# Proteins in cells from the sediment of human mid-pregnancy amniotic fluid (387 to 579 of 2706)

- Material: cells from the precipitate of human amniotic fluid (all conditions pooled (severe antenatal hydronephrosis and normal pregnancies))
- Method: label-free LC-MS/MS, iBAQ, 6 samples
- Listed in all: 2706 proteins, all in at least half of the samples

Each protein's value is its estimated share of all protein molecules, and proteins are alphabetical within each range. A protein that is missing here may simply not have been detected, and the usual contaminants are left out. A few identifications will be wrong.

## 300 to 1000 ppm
gene,name
ACAT1,"Acetyl-CoA acetyltransferase, mitochondrial"
ACO2,"Aconitate hydratase, mitochondrial"
ACTR3,Actin-related protein 3
ALDH18A1,Delta-1-pyrroline-5-carboxylate synthase
ALYREF,THO complex subunit 4
ANXA11,Annexin A11
ANXA3,Annexin A3
APMAP,Adipocyte plasma membrane-associated protein
ATL3,Atlastin-3
ATP1A1,Sodium/potassium-transporting ATPase subunit alpha-1
CAPNS1,Calpain small subunit 1
CAVIN1,Caveolae-associated protein 1
CCT2,T-complex protein 1 subunit beta
CCT3,T-complex protein 1 subunit gamma
CCT8,T-complex protein 1 subunit theta
CD151,CD151 antigen
CHCHD3,MICOS complex subunit MIC19
CLDN1,Claudin-1
CLIC3,Chloride intracellular channel protein 3
CNN2,Calponin-2
COX6C,Cytochrome c oxidase subunit 6C
CRYZ,Quinone oxidoreductase
DBI,Acyl-CoA-binding protein
DDX39B,Spliceosome RNA helicase DDX39B
DECR1,"2,4-dienoyl-CoA reductase [(3E)-enoyl-CoA-producing], mitochondrial"
DLST,"Dihydrolipoyllysine-residue succinyltransferase component of 2-oxoglutarate dehydrogenase complex, mitochondrial"
DYNLL1,"Dynein light chain 1, cytoplasmic"
ECH1,"Delta(3,5)-Delta(2,4)-dienoyl-CoA isomerase, mitochondrial"
EIF4A1,Eukaryotic initiation factor 4A-I
EIF4A3,Eukaryotic initiation factor 4A-III
ELAVL1,ELAV-like protein 1
ERGIC1,Endoplasmic reticulum-Golgi intermediate compartment protein 1
ERO1A,ERO1-like protein alpha
ERP44,Endoplasmic reticulum resident protein 44
EZR,Ezrin
FH,"Fumarate hydratase, mitochondrial"
FHL2,Four and a half LIM domains protein 2
FSCN1,Fascin
GNB1,Guanine nucleotide-binding protein G(I)/G(S)/G(T) subunit beta-1
GNB2,Guanine nucleotide-binding protein G(I)/G(S)/G(T) subunit beta-2
GRPEL1,"GrpE protein homolog 1, mitochondrial"
GSN,Gelsolin
H1-0,Histone H1.0
H2BC21/H2BC3/H2BC17/…,Histone H2B type 2-E
HACD3,Very-long-chain (3R)-3-hydroxyacyl-CoA dehydratase 3
HMGB2,High mobility group protein B2
HMGN1,Non-histone chromosomal protein HMG-14
HNRNPAB,Heterogeneous nuclear ribonucleoprotein A/B
HNRNPDL,Heterogeneous nuclear ribonucleoprotein D-like
HNRNPH1,Heterogeneous nuclear ribonucleoprotein H
HSD17B4,Peroxisomal multifunctional enzyme type 2
IKBIP,Inhibitor of nuclear factor kappa-B kinase-interacting protein
IQGAP1,Ras GTPase-activating-like protein IQGAP1
ITGB3,Integrin beta-3
KPNB1,Importin subunit beta-1
KRT19,"Keratin, type I cytoskeletal 19"
LAMTOR5,Ragulator complex protein LAMTOR5
LASP1,LIM and SH3 domain protein 1
LMAN2,Vesicular integral-membrane protein VIP36
MARCKSL1,MARCKS-related protein
MCFD2,Multiple coagulation factor deficiency protein 2
MGST2,Microsomal glutathione S-transferase 2
MRPL12,Large ribosomal subunit protein bL12m
MSN,Moesin
MT-CO1,Cytochrome c oxidase subunit 1
MTCH2,Mitochondrial carrier homolog 2
MXRA7,Matrix-remodeling-associated protein 7
NAP1L1,Nucleosome assembly protein 1-like 1
NCCRP1,F-box only protein 50
NDUFB10,NADH dehydrogenase [ubiquinone] 1 beta subcomplex subunit 10
NDUFS5,NADH dehydrogenase [ubiquinone] iron-sulfur protein 5
NIBAN2,Protein Niban 2
NME1,Nucleoside diphosphate kinase A
NOP58,Nucleolar protein 58
OCC1,Overexpressed in colon carcinoma 1 protein
ORM1,Alpha-1-acid glycoprotein 1
P3H2,Prolyl 3-hydroxylase 2
P4HA1,Prolyl 4-hydroxylase subunit alpha-1
PA2G4,Proliferation-associated protein 2G4
PAEP,Glycodelin
PARK7,Parkinson disease protein 7
PCBP2,Poly(rC)-binding protein 2
PDHB,"Pyruvate dehydrogenase E1 component subunit beta, mitochondrial"
PERP,p53 apoptosis effector related to PMP-22
PFKP,"ATP-dependent 6-phosphofructokinase, platelet type"
PGRMC2,Membrane-associated progesterone receptor component 2
PLS3,Plastin-3
PPL,Periplakin
PPP2R1A,Serine/threonine-protein phosphatase 2A 65 kDa regulatory subunit A alpha isoform
PRDX4,Peroxiredoxin-4
PSMA6,Proteasome subunit alpha type-6
PSMA7/PSMA8,Proteasome subunit alpha type-7
PTGES3,Prostaglandin E synthase 3
RAB14,Ras-related protein Rab-14
RAB21,Ras-related protein Rab-21
RAC1/RAC3,Ras-related C3 botulinum toxin substrate 1
RALY,RNA-binding protein Raly
RANBP1,Ran-specific GTPase-activating protein
RAP1B/RAP1BL,Ras-related protein Rap-1b
RBMX,"RNA-binding motif protein, X chromosome"
REEP5,Receptor expression-enhancing protein 5
RER1,Protein RER1
RHOA,Transforming protein RhoA
RNH1,Ribonuclease inhibitor
RPL15,Large ribosomal subunit protein eL15
RPL24,Large ribosomal subunit protein eL24
RPL26,Large ribosomal subunit protein uL24
RPL28,Large ribosomal subunit protein eL28
RPL31,Large ribosomal subunit protein eL31
RPL7,Large ribosomal subunit protein uL30
RPS10,Small ribosomal subunit protein eS10
RPS15,Small ribosomal subunit protein uS19
RPS16,Small ribosomal subunit protein uS9
RPS27A,Ubiquitin-ribosomal protein eS31 fusion protein
RPS5,Small ribosomal subunit protein uS7
RRBP1,Ribosome-binding protein 1
SCEL,Sciellin
SDHA,"Succinate dehydrogenase [ubiquinone] flavoprotein subunit, mitochondrial"
SEC11A,Signal peptidase complex catalytic subunit SEC11A
SERBP1,SERPINE1 mRNA-binding protein 1
SET/SETSIP,Protein SET
SLC25A1,"Tricarboxylate transport protein, mitochondrial"
SLC25A24,Mitochondrial adenyl nucleotide antiporter SLC25A24
SLC25A6,ADP/ATP translocase 3
SLC3A2,Amino acid transporter heavy chain SLC3A2
SLIRP,"SRA stem-loop-interacting RNA-binding protein, mitochondrial"
SND1,Staphylococcal nuclease domain-containing protein 1
SNRNP70,U1 small nuclear ribonucleoprotein 70 kDa
SNRPF,Small nuclear ribonucleoprotein F
SORD,Sorbitol dehydrogenase
SPCS2,Signal peptidase complex subunit 2
SPCS3,Signal peptidase complex subunit 3
SRSF7,Serine/arginine-rich splicing factor 7
STOML2,"Stomatin-like protein 2, mitochondrial"
STT3A,Dolichyl-diphosphooligosaccharide--protein glycosyltransferase subunit STT3A
SUMO2,Small ubiquitin-related modifier 2
SYNCRIP,Heterogeneous nuclear ribonucleoprotein Q
TARDBP,TAR DNA-binding protein 43
TCP1,T-complex protein 1 subunit alpha
TECR,Very-long-chain enoyl-CoA reductase
TFRC,Transferrin receptor protein 1
TGM2,Protein-glutamine gamma-glutamyltransferase 2
TMEM43,Transmembrane protein 43
TMX1,Thioredoxin-related transmembrane protein 1
TRA2B,Transformer-2 protein homolog beta
TRIM28,Transcription intermediary factor 1-beta
TST,Thiosulfate sulfurtransferase
TUBB3,Tubulin beta-3 chain
UQCRB,Cytochrome b-c1 complex subunit 7
VAPA,Vesicle-associated membrane protein-associated protein A
XRCC5,X-ray repair cross-complementing protein 5
XRCC6,X-ray repair cross-complementing protein 6
YBX1,Y-box-binding protein 1

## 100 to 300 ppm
gene,name
APEX1,DNA repair nuclease/redox regulator APEX1
ARPC4,Actin-related protein 2/3 complex subunit 4
CAPZB,F-actin-capping protein subunit beta
CLDN6,Claudin-6
CNDP2,Cytosolic non-specific dipeptidase
COLGALT1,Procollagen galactosyltransferase 1
CSRP2,Cysteine and glycine-rich protein 2
DAZAP1,DAZ-associated protein 1
EIF2S3/EIF2S3B,Eukaryotic translation initiation factor 2 subunit 3
EPHX1,Epoxide hydrolase 1
EVPL,Envoplakin
HNRNPF,Heterogeneous nuclear ribonucleoprotein F
HNRNPUL2,Heterogeneous nuclear ribonucleoprotein U-like protein 2
HSPA1B/HSPA1A,Heat shock 70 kDa protein 1B
HYOU1,Hypoxia up-regulated protein 1
KGD4,Alpha-ketoglutarate dehydrogenase component 4
KTN1,Kinectin
MAGOH/MAGOHB,Protein mago nashi homolog
MPDU1,Mannose-P-dolichol utilization defect 1 protein
MYADM,Myeloid-associated differentiation marker
NDUFA8,NADH dehydrogenase [ubiquinone] 1 alpha subcomplex subunit 8
NNMT,Nicotinamide N-methyltransferase
NPC2,NPC intracellular cholesterol transporter 2
NPEPPS,Puromycin-sensitive aminopeptidase
P4HA2,Prolyl 4-hydroxylase subunit alpha-2
PCYOX1,Prenylcysteine oxidase 1
PPA1,Inorganic pyrophosphatase
RAB18,Ras-related protein Rab-18
S100A13,Protein S100-A13
SARNP,SAP domain-containing ribonucleoprotein
SERPINB1,Leukocyte elastase inhibitor
SFXN1,Sideroflexin-1
SNRPD1,Small nuclear ribonucleoprotein Sm D1
SRPRB,Signal recognition particle receptor subunit beta
SUB1,Activated RNA polymerase II transcriptional coactivator p15
SULT2B1,Sulfotransferase 2B1
SYNGR2,Synaptogyrin-2
TM9SF2,Transmembrane 9 superfamily member 2
TUBB4B,Tubulin beta-4B chain
UQCRFS1/UQCRFS1P1,"Cytochrome b-c1 complex subunit Rieske, mitochondrial"